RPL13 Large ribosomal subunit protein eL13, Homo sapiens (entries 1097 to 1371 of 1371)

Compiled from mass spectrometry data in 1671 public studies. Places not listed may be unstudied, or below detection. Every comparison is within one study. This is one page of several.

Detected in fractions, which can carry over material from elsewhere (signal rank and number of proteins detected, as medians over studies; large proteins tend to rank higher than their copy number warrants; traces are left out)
REH cells, nucleus: no. 280 of 1400 (1 study)
MCF-12F cells, mitochondria: no. 350 of 2100 (1 study)
natural killer cells, extracellular vesicles: no. 200 of 700 (1 study)
MCF7 cells, cytosol: no. 220 of 810 (1 study)
cancer-associated fibroblasts, culture medium: no. 510 of 4100 (1 study)
HEK293T cells, lysosomes: no. 420 of 2700 (1 study)
HL-60 cells, SMA-resistant membranes: no. 300 of 1400 (1 study)
angular gyrus, Sarkosyl-soluble fraction: no. 510 of 4000 (1 study)
A3.01 cells, extracellular vesicles: no. 220 of 770 (1 study)
U2OS cells, mitochondria: no. 380 of 2100 (1 study)
NCI-H358 cells in decellularized lung scaffold, extracellular matrix extract (Homo sapiens with Rattus norvegicus): no. 450 of 3000 (1 study)
OMM2.5 cells, extracellular vesicles: no. 330 of 1600 (1 study)
HIPEC cells, extracellular vesicles: no. 390 of 2200 (1 study)
SU-DHL-5 cells, chromatin: no. 480 of 3400 (1 study)
lung cancer cell lines, culture medium: no. 540 of 4100 (1 study)
T24 cells, extracellular matrix: no. 250 of 880 (1 study)
T47D cells, mitochondria: no. 390 of 2100 (1 study)
virions (Human betaherpesvirus 5 with Homo sapiens): no. 410 of 2300 (2 studies, 220 to 600)
MT-2 cells, culture medium (Homo sapiens with human T-lymphotropic virus 1): no. 250 of 830 (1 study)
JEG-3 cells, extracellular vesicles: no. 350 of 1600 (1 study)
IMR-90 cells, lysosomes: no. 320 of 1300 (1 study)
Jurkat cells, SMA-resistant membranes: no. 340 of 1500 (1 study)
HCT116 cells, extracellular vesicles: no. 380 of 1800 (1 study)
RPE1 cells, chromatin: no. 600 of 4600 (1 study)
pancreatic cancer cell lines, culture medium: no. 570 of 4100 (1 study)
induced pluripotent stem cells, culture medium: no. 360 of 1600 (1 study)
RT4 cells, amyloid fraction: no. 330 of 1300 (1 study)
iPSC-derived astrocytes, extracellular vesicles: no. 560 of 3600 (1 study)
K562 cells, lysosomes: no. 570 of 3700 (1 study)
MCF7 cells, membrane and organelle fraction: no. 400 of 1800 (1 study)
placenta, extracellular matrix: no. 320 of 1100 (1 study)
COLO 205 cells, extracellular vesicles: no. 450 of 2100 (1 study)
OE21 cells, culture medium: no. 340 of 1200 (1 study)
pancreatic cancer cells, culture medium: no. 370 of 1300 (1 study)
PC-3 cells, membranes: no. 700 of 4600 (1 study)
PANC-1 cells, cell surface: no. 400 of 1400 (1 study)
fibroblasts, nucleus: no. 860 of 6600 (1 study)
K562 cells, lysosomal insoluble fraction: no. 640 of 3600 (1 study)
adipocytes, mitochondria: no. 480 of 2000 (1 study)
trophectoderm stem cells, extracellular vesicles: no. 520 of 2300 (1 study)
pancreatic stellate cells, cell surface: no. 450 of 1800 (1 study)
iPSC-derived cortical neurons, insoluble fraction: no. 630 of 3200 (1 study)
naive pluripotent stem cells, chromatin: no. 840 of 5600 (1 study)
iPSC-derived astrocytes, culture medium: no. 630 of 3100 (1 study)
iPSC-derived motor neurons, synaptosomes: no. 650 of 3300 (1 study)
fibroblasts, nucleus (Homo sapiens with Murine respirovirus): no. 920 of 6600 (1 study)
liver, RIPA-soluble fraction: no. 540 of 2200 (1 study)
fetal cortex cerebroids, insoluble extracellular matrix fraction: no. 580 of 2500 (1 study)
MCF10A cells, extracellular vesicles: no. 540 of 2100 (1 study)
Huh7 cells, nucleus: no. 780 of 4200 (1 study)
MDA-MB-231 cells, culture medium: no. 650 of 3000 (1 study)
brain microvessels, microvessels: no. 480 of 1600 (1 study)
RPE1 cells, DNA-protein cross-links: no. 570 of 2200 (1 study)
MIA PaCa-2 cells, culture medium: no. 650 of 2500 (1 study)
SW480 cells, extracellular vesicles: no. 590 of 2000 (1 study)
3D bone model, culture medium: no. 620 of 2300 (1 study)
Caco-2 cells, culture medium: no. 580 of 2000 (1 study)
DOK cells, migrasomes: no. 640 of 2300 (1 study)
pancreatic cancer cell lines, cell surface: no. 800 of 3600 (1 study)
SHEP21N cells, membranes: no. 760 of 3200 (1 study)
bronchial epithelial cells, mucus: no. 900 of 4000 (1 study)
Man-13 embryonic stem cells, culture medium: no. 690 of 2300 (1 study)
SW480 cells, culture medium: no. 1000 of 5100 (1 study)
HEK293 cells, culture medium: no. 760 of 2500 (1 study)
pancreatic ductal adenocarcinoma cells, secretome: no. 860 of 3100 (1 study)
white matter, extracellular vesicles: no. 960 of 3500 (1 study)
colorectal cancer organoids, culture medium: no. 1000 of 3700 (1 study)
nasal epithelial cells, mucus: no. 1100 of 4000 (1 study)
cerebral cortex, synaptoneurosomes: no. 1200 of 5400 (1 study)
retina, lysis buffer extract: no. 1100 of 4400 (1 study)
metastatic melanoma tissue, extracellular vesicles: no. 1300 of 6000 (1 study)
K562 cells, NP-40-soluble fraction: no. 1300 of 5400 (1 study)
IMR-90 cells, soluble fraction: no. 1500 of 7100 (1 study)
spinal cord, synaptoneurosomes: no. 1300 of 5500 (1 study)
HBEC34-KT cells, culture medium: no. 1300 of 5000 (1 study)
fibroblasts, cytosol (Homo sapiens with Murine respirovirus): no. 1700 of 5900 (1 study)
fibroblasts, cytosol: no. 1700 of 6100 (1 study)

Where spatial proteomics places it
ribosome: Flp-In 293 cells, U2OS cells, SGBS adipocytes, THP-1 cells, iNeurons, CFBE41o- cells

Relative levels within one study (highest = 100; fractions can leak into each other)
induced pluripotent stem cells 100, neural progenitor cells 53, cortical neurons 38
hepatocytes 100, hepatic stellate cells 71, liver sinusoidal endothelial cells 68, Kupffer cells 30
KOPN-8 cells cell surface 100, TOM-1 cells cell surface 78, EBV B lymphoblastoid cells cell surface 67, SEM cells cell surface 65, down to RS4;11 cells cell surface 49
SD-1 cells 100, HEL92.1.7 cells 74, SIG-M5 cells 73, UT-7 cells 70, down to ML-2 cells 46
SU.86.86 cells 100, KYSE-270 cells 74, TT cells 61, COR-L24 cells 39
cerebral cortex 100, medial ganglionic eminence 97, lateral ganglionic eminence 95, striatum 65, down to cerebellar white matter 47
fractions of trophectoderm stem cells: nanovesicles 100, whole 94, extracellular vesicles 22
Panc 10.05 cells 100, PANC-1 cells 80, SW1990 cells 75, HPAC cells 68, down to AsPC-1 cells 29
pancreatic stellate cells 100, PANC-1 and stellate cell co-culture 13, PANC-1 cells 8
pancreatic stellate cells 100, PANC-1 cells 22, PANC-1 and stellate cell co-culture 20
bone marrow reticulocytes 100
fractions of neural stem cells: cytosol 100, whole 99, nucleus 48
fractions of HEK293T cells: microsomes 100, REEP5-positive ER membrane vesicles 36, whole 15
fractions of HEK293T cells: microsomes 100, SEC61b-positive ER membrane vesicles 26, whole 12
fractions of MDA-MB-231 cells: small extracellular vesicles 100, large extracellular vesicles 70, blebbisomes 51, motile vesicles 42

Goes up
PeS-9 (4 µM, 48 h) vs DMSO vehicle, in human 22Rv1 prostate cancer cells: 1.9x (n=3)
influenza A virus infection (18 h) vs mock, in human A549 cells: 1.6x (n=3)
interferon-gamma vs untreated, in immortalized fetal human astrocytes (SV40): 1.9x (n=3)
EBV infection (2 days) vs uninfected, in primary B cells isolated from human peripheral blood and cultured: 1.7x (n=3)
EBV infection (4 days) vs uninfected, in primary B cells isolated from human peripheral blood and cultured: 1.7x (n=3)
EBV infection (7 days) vs uninfected, in primary B cells isolated from human peripheral blood and cultured: 1.7x (n=3)
EBV infection (14 days) vs uninfected, in primary B cells isolated from human peripheral blood and cultured: 1.5x (n=3)
EBV infection (28 days) vs uninfected, in primary B cells isolated from human peripheral blood and cultured: 1.4x (n=3)
adipogenic differentiation (14 days) vs undifferentiated, in human bone marrow-derived mesenchymal stromal cells expanded in culture: 1.9x (n=5)
bone marrow (immature) reticulocytes vs circulating reticulocytes, in human bone marrow reticulocytes vs human circulating reticulocytes isolated from peripheral blood: 15x (n=4)
96 h after BCR stimulation vs before stimulation, in primary chronic lymphocytic leukemia B cells from peripheral blood of patients, cultured ex vivo: quantified only in 96 h (n=6)
AIFM1 knockout vs wild type, in AIFM1 complex size-exclusion fractions (100-200 kDa) of lysates from human HEK293T cells: quantified only in AIFM1 KO (n=4)
cysteine-free medium vs complete medium (24 h), in human HEK293T cells: 1.7x (n=4)
HNF4A DNA-binding domain deletion vs wild type, at day 16, in immature hepatocytes (day 16 of differentiation) derived from human embryonic stem cells: 1.7x (n=4)
monkeypox virus infection (24 h) vs mock infection (24 h), in human HFF-1 foreskin fibroblast cells: 1.6x (n=5)
50 µM mitragynine (24 h) vs DMSO vehicle, in human HT-29 colorectal adenocarcinoma cells: 2.3x (n=5)
MERS-CoV infection (24 h) vs mock, in human Huh7 hepatoma cells: 1.8x (n=3)
Zika virus infection vs mock, in empty-vector control cells, in human Huh7.5 hepatoma cells transduced with lentivirus: 1.7x (n=4)
dengue virus 2 infection vs mock, in empty-vector control cells, in human Huh7.5 hepatoma cells transduced with lentivirus: 1.7x (n=5)
aneurysm tissue without thrombus vs control aorta, in infrarenal abdominal aorta tissue from human adults: 1.7x (n=5)
TNFα and IL-1β stimulation (14 days) vs unstimulated, in small extracellular vesicles from the supernatant of human iPSC-derived astrocytes: 1.6x (n=5)
heat shock (2 h recovery) vs mock shock, in NP-40-soluble proteins of human K562 cells: 1.6x (n=3)
diabetic kidney disease vs non-diseased kidney, in formalin-fixed paraffin-embedded kidney explant tissue from humans: 1.8x (n=5)
hepatocellular carcinoma vs intrahepatic cholangiocarcinoma on normal liver, in fresh-frozen tumour tissue from patients with liver or bile duct cancers: 2.3x (n=6)
CL1-5 cell line vs CL1-0 cell line, in membrane proteins from human lung adenocarcinoma cell lines: 1.6x (n=3)
stimulation (anti-CD3/CD28, IL-12, IL-18, 18 h) vs IL-2 only, in IL-2 expanded human MAIT cells isolated from blood and cultured: 1.5x (n=4)
formalin-fixed paraffin-embedded vs fresh frozen preservation, in WHO grade I meningioma tumour tissue from patients: 1.9x (n=8)
PMA (96 h) vs untreated, in human MO3.13 oligodendroglial cell line: 1.9x (n=3)
SHP099 vs DMSO, in conditioned medium of human pancreatic stellate cells: 1.6x (n=3)
crenolanib vs PDGFB, in conditioned medium of human pancreatic stellate cells: 1.5x (n=3)
cisplatin-induced drug-resistant cells vs parental, in single human PC3 prostate cancer cells: 3.2x (n=72)
48 h after enzymatic dissociation vs undissociated monolayer, in human induced pluripotent stem cell-derived retinal pigment epithelium monolayers: 1.5x (n=3)
Semliki Forest virus infection vs mock, in human THP-1 cells: 1.6x (n=4)

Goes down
term vs second trimester gestation, in extracellular vesicles isolated from human amniotic fluid: 1.6x (n=6)
24 h after induction vs uninduced, both DMSO vehicle, in chromatin fraction of human BLaER1 cells: 1.7x (n=3)
prototypic OROV BeAn infection vs mock, in brain organoids derived from human induced pluripotent stem cells: 2.8x (n=3)
TWS119 (7 µmol/L) vs DMSO, in chronically stimulated human primary CD8+ T cells expanded in culture: 4.5x (n=3)
day 43 vs day 0 of differentiation, in human cerebral organoids derived from stem cells: 1.7x (n=4)
day 70 vs day 0 of differentiation, in human cerebral organoids derived from stem cells: 2x (n=4)
day 120 vs day 0 of differentiation, in human cerebral organoids derived from stem cells: 2x (n=4)
cortical organoids (IDMA medium) vs undifferentiated iPSCs, in 10-week cortical organoids differentiated from human induced pluripotent stem cells vs human induced pluripotent stem cells (UCLiOO017-A-1 line): 3.1x (n=3)
cortical organoids (BrainPhys medium) vs undifferentiated iPSCs, in 10-week cortical organoids differentiated from human induced pluripotent stem cells vs human induced pluripotent stem cells (UCLiOO017-A-1 line): 4.2x (n=3)
FBL knockdown vs scrambled control, 96 h, in cultured human cells: 1.5x (n=3)
60 days of differentiation vs undifferentiated stem cells, in human neocortex-derived neuroepithelial stem cell cultures: 1.7x (n=3)
90 days of differentiation vs undifferentiated stem cells, in human neocortex-derived neuroepithelial stem cell cultures: 2x (n=3)
120 days of differentiation vs undifferentiated stem cells, in human neocortex-derived neuroepithelial stem cell cultures: 1.8x (n=2)
embryoid body differentiation vs undifferentiated stem cells, in embryoid bodies differentiated from human H9 embryonic stem cells vs human H9 embryonic stem cells: 1.3x (n=3)
embryoid body differentiation vs undifferentiated stem cells, in embryoid bodies differentiated from human HS980 embryonic stem cells vs human HS980 embryonic stem cells: 1.3x (n=3)
eosinophilic esophagitis vs healthy control, in esophageal epithelial biopsies from adults: 1.9x (n=10)
neoplastic parenchyma vs histologically healthy acinar parenchyma, in microdissected parenchymal regions of pancreas from pancreatic ductal adenocarcinoma patients: 2.6x (n=9)
Alzheimer's disease (Braak 4-6) vs non-demented controls (Braak 0-3), in frontal cortex tissue homogenates from human donors: 1.7x (n=30)
heat shock vs control, in crude chromatin fraction of human HEK293 cells: 1.7x (n=3)
chronic heat stress 39 °C for 4 days vs 37 °C, wild type, in human HEK293T cells: 1.5x (n=3)
chronic heat stress 39 °C for 4 days vs 37 °C, Hsp90α knockout, in human HEK293T cells: 1.6x (n=3)
LYSET knockout vs wild type, in lysosomes purified from human HEK293T cells: 1.6x (n=3)
day 12 of hepatogenic differentiation vs day 0 undifferentiated, in human induced pluripotent stem cells undergoing hepatogenic differentiation: 2.1x (n=4)
day 12 of HC3X differentiation vs day 0 undifferentiated, in human induced pluripotent stem cells undergoing hepatogenic differentiation: 2.2x (n=4)
day 20 of HC3X differentiation vs day 0 undifferentiated, in human induced pluripotent stem cells undergoing hepatogenic differentiation: 2.4x (n=4)
HNF4A DNA-binding domain deletion vs wild type, at day 9, in hepatic progenitor cells (day 9 of differentiation) derived from human embryonic stem cells: 1.6x (n=4)
ionizing radiation-induced senescence vs proliferating cells, in human hTERT RPE-1 retinal pigment epithelial cells: 1.6x (n=4)
SARS-CoV infection (24 h) vs mock, in human Huh7 hepatoma cells: 1.5x (n=3)
SARS-CoV infection (48 h) vs mock, in human Huh7 hepatoma cells: 1.6x (n=3)
poliovirus (3 h) vs mock, in polysomes isolated from human Huh7 cells: 2.1x (n=3)
poliovirus (4 h) vs mock, in polysomes isolated from human Huh7 cells: 1.7x (n=3)
day 7 vs day 0 of differentiation, in human imBMEP-A immortalized bone marrow erythroid progenitor cells: 1.8x (n=8)
Ngn2-induced neurons (18 days) vs hiPSCs, in human hiPSC-derived Ngn2-induced neurons vs human hiPSCs: 1.9x (n=2)
day 2 vs day 0 of neuronal differentiation, in H9 human embryonic stem cells differentiating into induced neurons by NGN2 induction: 1.4x (n=2)
day 4 vs day 0 of neuronal differentiation, in H9 human embryonic stem cells differentiating into induced neurons by NGN2 induction: 1.7x (n=2)
day 6 vs day 0 of neuronal differentiation, in H9 human embryonic stem cells differentiating into induced neurons by NGN2 induction: 1.9x (n=2)
day 8 vs day 0 of neuronal differentiation, in H9 human embryonic stem cells differentiating into induced neurons by NGN2 induction: 1.8x (n=2); this study has 2 more such comparisons
9 days of differentiation vs undifferentiated iPSCs, in human iPSC-derived NGN2-induced glial-free excitatory neurons (igNeurons) differentiated from iPSCs: 2.9x (n=3)
day 40 neurons vs undifferentiated iPSCs, in human iPSC-derived NGN2-induced glial-free excitatory neurons (igNeurons) differentiated from iPSCs: 4.7x (n=3)
day 7 of neuronal induction vs undifferentiated iPSCs, in human iPSC-derived cells carrying doxycycline-inducible NGN2, cultured feeder-free: 2.1x (n=3)
day 14 of neuronal induction vs undifferentiated iPSCs, in human iPSC-derived cells carrying doxycycline-inducible NGN2, cultured feeder-free: 2x (n=3)
day 17 of differentiation vs day 0, in human induced pluripotent stem cells differentiated into keratinocytes in culture: 1.6x (n=5)
day 7 of neuronal differentiation vs undifferentiated iPSCs, in human KOLF2.1J iPSCs differentiated into neurons in culture: 2.1x (n=5)
day 10 of neuronal differentiation vs undifferentiated iPSCs, in human KOLF2.1J iPSCs differentiated into neurons in culture: 2.4x (n=5)
day 14 of neuronal differentiation vs undifferentiated iPSCs, in human KOLF2.1J iPSCs differentiated into neurons in culture: 2.5x (n=5)
day 21 of neuronal differentiation vs undifferentiated iPSCs, in human KOLF2.1J iPSCs differentiated into neurons in culture: 2.9x (n=5)
day 28 of neuronal differentiation vs undifferentiated iPSCs, in human KOLF2.1J iPSCs differentiated into neurons in culture: 3x (n=5)
day 5 vs day 0 of doxycycline-induced NGN3 differentiation, in human NGN3-inducible iPSC-derived neurons (NGN3m line) differentiated in culture: 1.6x (n=3)
day 5 vs day 3 of doxycycline-induced NGN3 differentiation, in human NGN3-inducible iPSC-derived neurons (NGN3m line) differentiated in culture: 1.8x (n=3)
day 7 of differentiation vs day 0 iPSCs, in human Ff-I01 iPSCs differentiated into hepatocyte-like cells in 2D culture: 1.9x (n=3)
day 9 of differentiation vs day 0 iPSCs, in human Ff-I01 iPSCs differentiated into hepatocyte-like cells in 2D culture: 1.5x (n=3)
day 13 of differentiation vs day 0 iPSCs, in human Ff-I01 iPSCs differentiated into hepatocyte-like cells in 2D culture: 1.4x (n=3)
apical-out suspension culture vs Matrigel culture, both in differentiation medium for 6 days, in human jejunal enteroids derived from adult stem cells: 2.1x (n=4)
differentiation day 1 (24 h) vs proliferating myoblasts (day -1), in immortalized human KM155C25 skeletal muscle satellite cells: 1.5x (n=3)
differentiation day 2 (48 h) vs proliferating myoblasts (day -1), in immortalized human KM155C25 skeletal muscle satellite cells: 1.4x (n=3)
differentiation day 3 (72 h) vs proliferating myoblasts (day -1), in immortalized human KM155C25 skeletal muscle satellite cells: 2.1x (n=3)
differentiation day 4 (96 h) vs proliferating myoblasts (day -1), in immortalized human KM155C25 skeletal muscle satellite cells: 2.7x (n=3)
day 15 of differentiation vs day 0, wild type, in human LUHMES cells differentiated towards neurons in culture: 2.3x (n=3)
co-culture with neural progenitor cells vs spheroids alone, in human MCF-7 breast cancer cells FACS-sorted from 3D spheroids: 1.6x (n=4)
fulvestrant (15 days) vs untreated, in human MCF7 breast cancer cells: 3.5x (n=3)
palbociclib (7 days) vs DMSO, in serum-containing medium, in human MDA-MB-231 breast cancer cells: 1.7x (n=2)
palbociclib (7 days) vs DMSO, in serum-free culture medium of human MDA-MB-231 breast cancer cells: 1.6x (n=3)
100 nM crenolanib vs DMSO control, in extracellular vesicles secreted by human MOLM-14 acute myeloid leukemia cells: 2.5x (n=3)
10 nM crenolanib plus 50 nM HPI-1 vs DMSO control, in extracellular vesicles secreted by human MOLM-14 acute myeloid leukemia cells: 2.6x (n=3)
neural progenitor cells vs pluripotent stem cells, in neural progenitor cells differentiated from human induced pluripotent stem cells vs human induced pluripotent stem cells: 1.8x (n=6)
3D neurosphere culture vs 2D monolayer culture, in iPSC-derived neural stem cells from human donors: 1.6x (n=5)
day 21 neural stem cells vs day 0 iPSCs, in 3D neural stem cell spheroids derived from human SBAD2 iPSCs by neural induction vs human SBAD2 induced pluripotent stem cells: 3.9x (n=5)
BCL2 inhibitor (72 h) vs DMSO, in human high-grade serous ovarian cancer cells: 1.7x (n=3)
MEK inhibitor (72 h) vs DMSO, in human high-grade serous ovarian cancer cells: 1.7x (n=3)
acinar cell carcinoma vs normal, in formalin-fixed paraffin-embedded pancreas tissue from people: 1.7x (n=9)
pancreatoblastoma vs normal, in formalin-fixed paraffin-embedded pancreas tissue from people: 1.6x (n=9)
pancreatic ductal adenocarcinoma vs normal, in formalin-fixed paraffin-embedded pancreas tissue from people: 3.3x (n=9)
5 uM brequinar (24 h) vs DMSO, in human PaTu-8902 pancreatic cancer cells: 1.5x (n=3)
500 nM brequinar (7 days) vs DMSO, in human PaTu-8902 pancreatic cancer cells: 1.6x (n=3)
5 uM brequinar (7 days) vs DMSO, in human PaTu-8902 pancreatic cancer cells: 2.2x (n=3)
5 uM brequinar (24 h) vs DMSO, in human PaTu-8988T pancreatic cancer cells: 1.4x (n=3)
day 8 vs day 0 of neuronal induction, 2D culture, in human ReNcell neural stem cells differentiated into neurons: 1.5x (n=2)
day 18 vs day 0 of neuronal induction, 2D culture, in human ReNcell neural stem cells differentiated into neurons: 1.5x (n=2)
day 18 vs day 0 of neuronal induction, 3D culture, in human ReNcell neural stem cells differentiated into neurons: 1.4x (n=2)
retinoic acid (7 days) vs vehicle, in human SH-SY5Y neuroblastoma cells: 1.5x (n=3)
retinoic acid in 10% FBS for 6 days vs undifferentiated, in human SH-SY5Y neuroblastoma cells: 1.8x (n=3)
retinoic acid then retinoic acid plus TPA in 10% FBS for 6 days vs undifferentiated, in human SH-SY5Y neuroblastoma cells: 1.8x (n=3)
retinoic acid in 3% FBS for 6 days vs undifferentiated, in human SH-SY5Y neuroblastoma cells: 1.6x (n=3)
retinoic acid then retinoic acid plus TPA in 3% FBS for 6 days vs undifferentiated, in human SH-SY5Y neuroblastoma cells: 1.6x (n=3)
2 days after wounding vs 1 day after wounding, in full-thickness skin biopsies from leg wounds of healthy older adults: 1.3x (n=14)
periprosthetic joint infection vs non-infectious arthroplasty failure, in sonicate fluid from arthroplasty components removed at revision surgery from people: 1.8x (n=24)
8 days vs 0 min of differentiation, in human pluripotent stem cells differentiating into cerebral organoids: 1.4x (n=4)
oxaliplatin vs untreated, both with scramble siRNA, in human SW620 colorectal cancer cells: 3.6x (n=3)
oxaliplatin vs untreated, both with OGT knockdown, in human SW620 colorectal cancer cells: 8.6x (n=3)
TNF plus cycloheximide (24 h) vs before treatment, in culture supernatant of human THP-1 cells: 2.1x (n=4)
PMA-differentiated M0 macrophages vs undifferentiated THP-1 monocytes, in PMA-differentiated human THP-1 macrophages vs human THP-1 cells: 1.7x (n=3)
DON vs untreated, in human U1 promonocytic cells latently infected with HIV-1: 1.5x (n=3)
DON plus prostratin vs untreated, in human U1 promonocytic cells latently infected with HIV-1: 1.6x (n=3)
IDN-6556 added to TNF plus Smac mimetic (3 h), in culture supernatant of human U937 cells: 2.1x (n=4)
TNF plus Smac mimetic plus IDN-6556 (7 h) vs untreated, in culture supernatant of human U937 cells: 2.5x (n=4)
IDN-6556 added to TNF plus Smac mimetic (7 h), in culture supernatant of human U937 cells: 2.3x (n=4)
DON vs untreated, in human U937 promonocytic cells: 1.5x (n=3)
DON plus prostratin vs untreated, in human U937 promonocytic cells: 1.6x (n=3)
reconditioning with whole blood vs decellularized, in tissue-engineered human veins: 1.5x (n=15)
aging vs control, in human WI-38 fibroblast cells: 1.5x

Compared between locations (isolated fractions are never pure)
late vs early endosomes, infected without amphotericin B, in Homo sapiens A549 cells: 1.6x lower (n=3)
EV-rich SEC fraction vs bulk protein SEC fraction, in Homo sapiens ascites: 19x higher (n=12)
P1 subpopulation vs unfractionated bulk sEVs, in Homo sapiens cardiac progenitor cells extracellular vesicles: 1.8x lower (n=4)
P2 subpopulation vs unfractionated bulk sEVs, in Homo sapiens cardiac progenitor cells extracellular vesicles: 2.7x lower (n=4)
P3 subpopulation vs unfractionated bulk sEVs, in Homo sapiens cardiac progenitor cells extracellular vesicles: 5x lower (n=4)
nucleus vs cytosol, resting cells, in Homo sapiens CD4+ T cells: 2.4x lower (n=3)
membrane/organelle fraction vs cytosol, resting cells, in Homo sapiens CD4+ T cells: 2.1x lower (n=3)
nucleus vs cytoplasm in mock-infected cells, in Homo sapiens cultured cells: 2.2x higher (n=4)
cultured fibroblasts vs cultured keratinocytes, in Homo sapiens: 2.7x higher (n=5)
supermeres vs extracellular vesicle pellet, 2D culture, in conditioned medium of human DiFi colorectal cancer cells: quantified only in EV pellet 2D (n=3)
exomeres vs extracellular vesicle pellet, 3D culture, in conditioned medium of human DiFi colorectal cancer cells: quantified only in EV pellet 3D (n=3)
supermeres vs extracellular vesicle pellet, 3D culture, in conditioned medium of human DiFi colorectal cancer cells: quantified only in EV pellet 3D (n=3)
fibroblasts vs iPSCs, in Homo sapiens: 1.4x lower (n=3)
microsomes vs cell lysate, in human HEK293T cells expressing cleavable epitope-tagged REEP5: 6.6x higher (n=3)
microsomes vs cell lysate, in human HEK293T cells expressing cleavable epitope-tagged SEC61b: 8.2x higher (n=3)
30,000 g pellet vs 10,000 g pellet, in extracellular vesicles from conditioned medium of human Jurkat cells: 1.6x lower (n=3)
low-density vs normal-density neutrophils, both from G-CSF-treated donors, in Homo sapiens: 3.1x higher (n=6)
low-density vs normal-density neutrophils, both after surgery, in Homo sapiens: 3.5x higher (n=4)
MoVes vs small EVs, in extracellular vesicles from human MDA-MB-231 breast cancer cells: 2.3x lower (n=3)
monocytes vs CD8+ T cells, in Homo sapiens: 1.7x lower (n=4)
extracellular vesicle fraction vs soluble factor fraction, in serum-free conditioned medium of human MRC5 lung fibroblasts: 4.3x higher (n=5)
nucleus vs whole cell input, in human neural stem cells: 2.1x lower (n=4)
nucleus vs cytosol, in human neural stem cells: 2.1x lower (n=4)
islets vs exocrine tissue, non-pregnant, in Homo sapiens: 2.1x lower (n=6)
PC3 vs 22RV1 cells, both vehicle controls in full medium, in Homo sapiens: 1.9x higher (n=2)
large EVs vs small EVs, both from non-demented controls, in Homo sapiens prefrontal cortex: 7.5x lower (n=3, technical repeats)
RKO cells vs iPSCs, in Homo sapiens: 1.3x lower (n=3)
SCC-25 cells vs HSC-6 cells, in Homo sapiens: 1.5x higher (n=3)
spinal cord vs cerebral cortex, in formalin-fixed paraffin-embedded mid-gestation human fetal brain tissue (14-16 gestational weeks): 1.8x lower (n=6)
subacromial bursa vs supraspinatus tendon, in Homo sapiens: 2.3x higher (n=7)
small extracellular vesicles vs cell lysate, in human SW480 colorectal cancer cells: 6x lower (n=3)
large extracellular vesicles vs cell lysate, in human SW480 colorectal cancer cells: 7.8x lower (n=3)
small extracellular vesicles vs cell lysate, in human SW620 colorectal cancer cells: 33x lower (n=3)
large extracellular vesicles vs cell lysate, in human SW620 colorectal cancer cells: 12x lower (n=3)
extracellular vesicles vs whole cell lysate, in Homo sapiens trophectoderm stem cells: 3.9x lower (n=6)

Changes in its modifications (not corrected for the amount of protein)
K16 acetylation (P26373): HDAC3 knockout with catalytically inactive HDAC3 vs wild type, in human HAP1 cells: 1.4x lower (n=3)
K200 ubiquitination (GlyGly-Lys) (P26373): SARS-CoV-2 infection (24 h) vs mock, in human A549-ACE2 cells: 2.1x lower (n=4)
S106 phosphorylation (P26373): LB-100 (4 µM, 12 h) vs untreated, in human SW-480 colorectal adenocarcinoma cells: 3.8x higher (n=4)
S139 phosphorylation (P26373): 30 min anti-IgM stimulation vs unstimulated, both with DMSO solvent, in human BL-2 Burkitt lymphoma cells: 2.2x higher (n=2)
S139 phosphorylation (P26373): vvDD-IL2 vaccinia virus infection vs mock, in human PANC-1 pancreatic carcinoma cells: 2x higher (n=4)
S139 phosphorylation (P26373): SCF (30 min) vs untreated, in human skin-derived mast cells cultured from skin: 2x lower (n=3)
S139 phosphorylation (P26373): SCF (30 min) vs untreated, in human skin-derived mast cells cultured from foreskin tissue: 2x lower (n=3)
S140 phosphorylation (P26373): MRTX1257 (72 h) vs DMSO, in human NCI-H358 lung cancer cells: 1.4x lower (n=4)
S140 phosphorylation (P26373): vvDD-IL2 vaccinia virus infection vs mock, in human PANC-1 pancreatic carcinoma cells: 1.4x higher (n=4)
S52 phosphorylation (P26373): 10% serum (10 min) vs untreated, in human cardiac myocytes (HCM) in culture: 2.6x higher (n=4)
S52 phosphorylation (P26373): copanlisib (24 h) vs vehicle control (24 h), in human pancreatic ductal adenocarcinoma cells: 1.9x higher (n=3)
S52 phosphorylation (P26373): copanlisib plus subasumstat (24 h) vs vehicle control (24 h), in human pancreatic ductal adenocarcinoma cells: 1.9x higher (n=3)
S77 phosphorylation (P26373): USP7 inhibitor (2 h) vs untreated, in human retinal pigment epithelial cells: 1.4x higher (n=3)
S77 phosphorylation (P26373): USP7 inhibitor (4 h) vs untreated, in human retinal pigment epithelial cells: 1.9x higher (n=2)